## TG 18:2_20:4_22:5

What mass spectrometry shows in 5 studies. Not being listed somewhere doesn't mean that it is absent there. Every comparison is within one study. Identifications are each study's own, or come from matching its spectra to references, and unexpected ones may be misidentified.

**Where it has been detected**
- whole body (Haemonchus contortus); 1 study
- blood plasma (Mus musculus); 1 study
- retina (Mus musculus); 1 study
- adipose tissue (Mus musculus); 1 study

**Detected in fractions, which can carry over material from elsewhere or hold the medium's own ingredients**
- skeletal muscle, mitochondria (Mus musculus); 1 study